**Os03g0390400, Cytochrome c oxidase subunit 6b-1 in Oryza sativa**

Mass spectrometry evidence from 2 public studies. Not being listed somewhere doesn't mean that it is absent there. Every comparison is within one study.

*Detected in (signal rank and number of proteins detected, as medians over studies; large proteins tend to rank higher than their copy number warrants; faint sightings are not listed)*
• leaf	rank 1600 of 7700 (2 studies, 380 to 2800)
• seed	rank 1600 of 6000 (1 study)

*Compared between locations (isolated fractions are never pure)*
• seed vs leaf, in Oryza sativa: 2.1× higher (n=3)